## IGFBP3, Insulin-like growth factor-binding protein 3 in Homo sapiens [P17936] (entries 1 to 214 of 429)

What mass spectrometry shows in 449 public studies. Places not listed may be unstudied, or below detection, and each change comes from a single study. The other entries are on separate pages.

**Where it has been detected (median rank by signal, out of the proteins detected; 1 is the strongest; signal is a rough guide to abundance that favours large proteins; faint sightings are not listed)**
• cytotrophoblast progenitor cells | #3 of 2900 (1 study)
• bile duct | #17 of 4600 (1 study)
• A549-ACE2 cells (Homo sapiens with Severe acute respiratory syndrome-related coronavirus) | #21 of 5700 (1 study)
• A549-ACE2 cells (Homo sapiens with Severe acute respiratory syndrome coronavirus 2) | #29 of 5700 (1 study)
• head and neck squamous cell carcinoma tumor | #78 of 9200 (1 study)
• bronchial epithelial cells | #75 of 3700 (1 study)
• amniotic fluid | #95 of 1700 (2 studies, 68 to 120)
• pancreatic β-like cell spheroids | #110 of 2400 (1 study)
• choroid plexus organoids | #250 of 6300 (1 study)
• dentin | #66 of 120 (1 study)
• urinary bladder | #240 of 1600 (1 study)
• CFPAC-1 cells | #300 of 2300 (1 study)
• stem cell-derived islets | #430 of 4700 (1 study)
• 3D bone model | #370 of 3300 (1 study)
• follicular fluid | #160 of 590 (2 studies, 140 to 180)
• carotid atherosclerotic plaque | #470 of 4400 (1 study)
• surgical drain fluid | #330 of 1700 (1 study)
• diffuse intrinsic pontine glioma cells | #300 of 1200 (1 study)
• blood serum | #170 of 400 (23 studies, middle half 140 to 200)
• nucleus pulposus | #260 of 830 (1 study)
• blood plasma | #180 of 370 (45 studies, middle half 150 to 200)
• synovial fluid | #210 of 490 (1 study)
• dermal interstitial fluid | #210 of 480 (1 study)
• drain fluid | #380 of 1500 (1 study)
• uterine fluid | #490 of 2400 (1 study)
• cortex-derived Silk-Ovarioids | #250 of 580 (1 study)
• medulla-derived Silk-Ovarioids | #250 of 580 (1 study)
• inner annulus fibrosus | #320 of 970 (1 study)
• lentoid bodies | #980 of 8700 (1 study)
• aortic valve | #700 of 3800 (1 study)
• NP/inner annulus fibrosus | #360 of 990 (1 study)
• A-498 cells | #1000 of 7400 (1 study)
• bronchoalveolar lavage fluid | #540 of 2000 (1 study)
• fibroblasts | #860 of 4700 (3 studies, 830 to 3800)
• aqueous humor | #390 of 940 (4 studies, 180 to 470)
• amnion | #580 of 2100 (1 study)
• outer annulus fibrosus | #500 of 1500 (1 study)
• urine | #500 of 1500 (9 studies, middle half 340 to 560)
• RCC4 cells | #1100 of 6300 (1 study)
• chorionic villus | #360 of 680 (1 study)
• vitreous humor | #330 of 540 (1 study)
• ovarian carcinoma | #1000 of 4400 (1 study)
• iPSC-derived cardioids | #1000 of 4600 (1 study)
• cerebrospinal fluid | #480 of 960 (16 studies, middle half 370 to 530)
• myoblasts (Homo sapiens with Zika virus) | #900 of 3300 (1 study)
• iPSC-derived astrocytes (Homo sapiens with JC polyomavirus) | #1400 of 7600 (1 study)
• SCC61 cells | #930 of 3300 (1 study)
• myoblasts | #960 of 3400 (1 study)
• NUGC-4 cells | #820 of 2300 (1 study)
• pancreatic tumor | #1500 of 7600 (3 studies, 1400 to 2000)
• SK-OV-3 cells | #1100 of 3900 (3 studies, 840 to 2700)
• dermal fibroblasts | #1300 of 5300 (8 studies, middle half 1100 to 1700)
• lymph node perfusate | #790 of 1500 (1 study)
• iPSC-derived astrocytes | #1700 of 6800 (2 studies, 670 to 2700)
• Tig120 fibroblasts | #1200 of 3500 (1 study)
• liver spheroids | #1700 of 5900 (1 study)
• skull bone marrow | #1400 of 4300 (1 study)
• HCT-15 cells | #1600 of 5400 (1 study)
• mesangial cells | #1800 of 6800 (1 study)
• WI-38 cells | #1100 of 2500 (1 study)
• ARPE-19 cells | #2000 of 8300 (1 study)
• HPAC cells | #1500 of 4300 (2 studies, 370 to 2600)
• tear fluid | #1300 of 3100 (4 studies, 990 to 1600)
• gingival crevicular fluid (Homo sapiens with microbial community) | #1100 of 2500 (1 study)
• skin fibroblasts | #1500 of 4100 (8 studies, middle half 1200 to 1800)
• pancreatic neuroendocrine neoplasm | #1900 of 7000 (1 study)
• synovial fibroblasts | #1500 of 4100 (2 studies, 480 to 2500)
• meibomian gland carcinoma cells | #1500 of 3800 (1 study)
• PEO1 cells | #2000 of 6300 (1 study)
• Calu-3 cells (Homo sapiens with Severe acute respiratory syndrome coronavirus 2) | #2200 of 7500 (2 studies, 1700 to 2700)
• colon organoids | #2100 of 6800 (1 study)
• myotubes | #1600 of 3700 (2 studies, 990 to 2100)
• osteoblasts | #2200 of 7100 (1 study)
• AsPC-1 cells | #1700 of 4600 (2 studies, 120 to 3400)
• occipital artery | #1700 of 4200 (1 study)
• microglia | #2300 of 7200 (1 study)
• A549-ACE2 cells | #2100 of 6000 (2 studies, 31 to 4100)
• monocyte-derived macrophages | #1800 of 4500 (2 studies, 950 to 2700)
• H4 cells | #2000 of 5100 (1 study)
• retina | #1300 of 2100 (1 study)
• hESC-derived organoids | #2300 of 7200 (1 study)
• NCI-H1568 cells | #2400 of 7200 (1 study)
• intestinal organoid monolayers (Homo sapiens with microbial community) | #2300 of 6300 (1 study)
• cardiac fibroblasts | #1800 of 3900 (1 study)
• pancreatic cancer cell lines | #1700 of 3500 (1 study)
• kidney tubular epithelial cells | #2800 of 9200 (1 study)
• glioblastoma | #2700 of 8300 (2 studies, 2100 to 3200)
• lung | #3000 of 9800 (2 studies, 2800 to 3100)
• VCaP cells | #2400 of 6300 (2 studies, 1700 to 3200)
• skull | #2000 of 4200 (2 studies, 1200 to 2800)
• kidney | #1700 of 2900 (1 study)
• cultured adipocytes | #2400 of 6000 (1 study)
• IGROV1 cells | #2200 of 5200 (1 study)
• foreskin fibroblasts | #2700 of 7200 (1 study)
• sonicate fluid | #1700 of 2700 (1 study)
• NIH:OVCAR-3 cells | #2200 of 4900 (1 study)
• patient-derived glioblastoma cells | #2000 of 4100 (1 study)
• SKOV3-IP1 cells | #2500 of 6300 (1 study)
• bone marrow mesenchymal stromal cells | #2200 of 4800 (2 studies, 1800 to 2700)
• soleus muscle | #2500 of 5800 (1 study)
• NCI-H1650 cells | #1900 of 3300 (1 study)
• THP-1 macrophages | #2800 of 7100 (1 study)
• femoral artery | #2000 of 3600 (1 study)
• induced hepatocytes | #2600 of 5900 (1 study)
• alveolar type 2 epithelial cells | #1800 of 2600 (1 study)
• ovarian tumor | #3100 of 7700 (2 studies, 2100 to 4100)
• vertebra bone marrow | #2600 of 5400 (1 study)
• placenta barrier model | #3000 of 7000 (1 study)
• gastric cancer cell lines | #3100 of 7500 (1 study)
• glioblastoma primary cells | #2000 of 3200 (1 study)
• cerebral organoids | #3000 of 6800 (2 studies, 2300 to 3700)
• liver metastasis | #3100 of 7000 (1 study)
• temporal artery | #2400 of 4200 (1 study)
• pleura | #2800 of 5500 (1 study)
• colon | #2500 of 4400 (2 studies, 780 to 4200)
• GSC456 glioblastoma stem cells | #3200 of 7000 (1 study)
• Hs 578T cells | #2900 of 5800 (1 study)
• astrocytes | #2900 of 5600 (1 study)
• urothelial tumoroids | #2400 of 3800 (1 study)
• skeletal muscle fibers | #2200 of 3200 (1 study)
• subcutaneous adipose tissue | #2700 of 4800 (2 studies, 2600 to 2800)
• A549 cells (Homo sapiens with Simian adenovirus Y25 with Severe acute respiratory syndrome coronavirus 2) | #3100 of 6400 (1 study)
• colorectal tumor | #3900 of 10000 (1 study)
• bone marrow mesenchymal stem cells | #2900 of 5500 (2 studies, 970 to 4900)
• cardiac organoids | #2500 of 3900 (1 study)
• A375 cells | #3500 of 7600 (2 studies, 1700 to 5300)
• tumor | #3200 of 6200 (1 study)
• keratinocytes | #2600 of 4300 (1 study)
• iPSC-derived cardiomyocytes | #3100 of 6000 (1 study)
• midbrain organoids | #3300 of 6300 (1 study)
• metastatic pancreatic ductal adenocarcinoma tumor | #3500 of 7000 (1 study)
• fibroblasts (Homo sapiens with Murine respirovirus) | #3600 of 7300 (1 study)
• astrocytes (Homo sapiens with Human immunodeficiency virus 1 with Severe acute respiratory syndrome coronavirus 2) | #3200 of 5600 (1 study)
• thoracic aorta | #3600 of 6800 (1 study)
• KM12C cells | #3600 of 6800 (1 study)
• HCT116 cells | #4100 of 9000 (3 studies, 2300 to 5700)
• HUVEC | #3600 of 6800 (2 studies, 2300 to 5000)
• bronchial epithelial cells (Homo sapiens with Severe acute respiratory syndrome coronavirus 2) | #3200 of 5400 (1 study)
• kidney tubulointerstitium | #3700 of 6800 (1 study)
• SU.86.86 cells | #4000 of 7900 (1 study)
• iPSC-derived neurons | #3600 of 6600 (1 study)
• HFFF-TERT fibroblasts (Homo sapiens with Human betaherpesvirus 5) | #4000 of 7800 (1 study)
• OVCAR-8 cells | #3700 of 6600 (1 study)
• 22Rv1 cells | #3200 of 4900 (3 studies, 1800 to 4100)
• right atrium | #3300 of 5200 (1 study)
• astrocytes (Homo sapiens with Severe acute respiratory syndrome coronavirus 2) | #3400 of 5600 (1 study)
• HaCaT cells | #3500 of 5800 (3 studies, 2300 to 4900)
• HFFF2 cells | #3800 of 6700 (1 study)
• jejunal enteroids | #3800 of 6700 (1 study)
• THP-1 macrophages (Homo sapiens with Vaccinia virus) | #4000 of 7200 (1 study)
• embryoid bodies | #3300 of 4700 (1 study)
• A549 cells | #3900 of 6700 (10 studies, middle half 3000 to 4500)
• SH-SY5Y cells | #4000 of 6900 (2 studies, 3900 to 4000)
• enteroids | #3800 of 6300 (1 study)
• kidney tubules | #3400 of 5000 (1 study)
• interventricular septum | #3600 of 5400 (1 study)
• SW1990 cells | #4100 of 7000 (1 study)
• mesenchymal stem cells | #4200 of 7200 (2 studies, 3700 to 4600)
• OECM-1 cells | #4100 of 6700 (1 study)
• telencephalic organoids | #3900 of 5900 (1 study)
• Ishikawa cells | #4200 of 6800 (1 study)
• Merkel cell carcinoma xenograft tumor (Homo sapiens with Mus musculus) | #5300 of 11000 (1 study)
• HaCaT cells (Homo sapiens with Human alphaherpesvirus 1) | #3900 of 5800 (1 study)
• MDA-MB-468 cells | #4800 of 8800 (2 studies, 3600 to 6000)
• proximal tubular epithelial cells | #4100 of 6400 (1 study)
• KM12SM cells | #4200 of 6700 (1 study)
• PC-3 cells | #4500 of 7500 (3 studies, 3400 to 5800)
• low-grade serous ovarian carcinoma cell lines | #3800 of 5500 (1 study)
• A549 cells (Homo sapiens with Influenza A virus) | #4300 of 6800 (2 studies, 2700 to 5900)
• Huh7 cells | #5000 of 9100 (2 studies, 3600 to 6400)
• BJ-5ta cells | #4400 of 6400 (1 study)
• LNCaP AI cells | #4500 of 6700 (1 study)
• MD55A3 cells | #4900 of 7700 (1 study)
• renal proximal tubular epithelial cells (Homo sapiens with BK polyomavirus) | #4500 of 6400 (1 study)
• embryonic stem cells | #5300 of 9000 (1 study)
• SW480 cells | #4700 of 6900 (3 studies, 2300 to 6100)
• BT-549 cells | #5100 of 7500 (1 study)
• JJN-3 cells | #5500 of 8400 (1 study)
• medulloblastoma | #5500 of 8200 (1 study)
• medulloblastoma tumor | #5600 of 8300 (1 study)

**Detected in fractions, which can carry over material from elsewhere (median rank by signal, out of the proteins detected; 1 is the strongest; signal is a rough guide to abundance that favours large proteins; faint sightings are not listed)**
• ASC52telo cells, extracellular vesicles | #34 of 3700 (1 study)
• colorectal cancer organoids, culture medium | #50 of 3700 (1 study)
• HCC4011 cells, culture medium | #26 of 850 (1 study)
• intestinal organoids, culture medium | #10 of 92 (1 study)
• iPSC-derived astrocytes, extracellular vesicles | #78 of 3600 (1 study)
• nasal epithelial cells, mucus | #85 of 4000 (1 study)
• keratinocytes, culture medium | #59 of 1600 (1 study)
• amniotic epithelial cells, culture medium | #44 of 890 (1 study)
• iPSC-derived cardiomyocytes, culture medium | #59 of 1500 (1 study)
• amniotic mesenchymal stem cells, culture medium | #48 of 970 (1 study)
• HBEC34-KT cells, culture medium | #120 of 5000 (1 study)
• blood plasma, perchloric acid-soluble fraction | #43 of 660 (1 study)
• hTERT-RPE1 cells, culture medium | #42 of 540 (1 study)
• AsPC-1 cells, culture medium | #68 of 1300 (1 study)
• bone marrow mesenchymal stem cells, culture medium | #55 of 870 (1 study)
• dermal fibroblasts, culture medium | #44 of 540 (3 studies, 36 to 78)
• SW480 cells, extracellular vesicles | #89 of 2000 (1 study)
• mesenchymal stromal cells, extracellular vesicles | #99 of 2200 (1 study)
• HaCaT cells, culture medium | #82 of 1100 (3 studies, 3 to 200)
• A549 cells, culture medium | #130 of 2900 (2 studies, 130 to 140)
• HNSCC cell lines, culture medium | #140 of 3000 (1 study)
• amniotic fluid, depleted of abundant proteins (Homo sapiens with Human cytomegalovirus) | #82 of 960 (1 study)
• adipose-derived mesenchymal stromal cells, culture medium | #80 of 870 (4 studies, 17 to 84)
• bronchial epithelial cells, mucus | #190 of 4000 (1 study)
• adipocytes, culture medium | #130 of 1600 (1 study)
• bone marrow mesenchymal stromal cells, culture medium | #150 of 1900 (1 study)
• iPSC-derived astrocytes, extracellular vesicles (Homo sapiens with JC polyomavirus) | #210 of 3600 (1 study)
• HUVEC, culture medium | #200 of 3100 (1 study)
• RL95-2 cells, extracellular vesicles | #140 of 1400 (1 study)
• bronchial epithelial cells, apical secretome | #80 of 500 (1 study)
• cancer-associated fibroblasts, culture medium | #230 of 4100 (1 study)
• KM12L4a cells, culture medium | #200 of 2700 (1 study)
• amniotic fluid, extracellular vesicles | #220 of 3400 (3 studies, 96 to 270)
• articular cartilage explants, culture medium | #86 of 460 (1 study)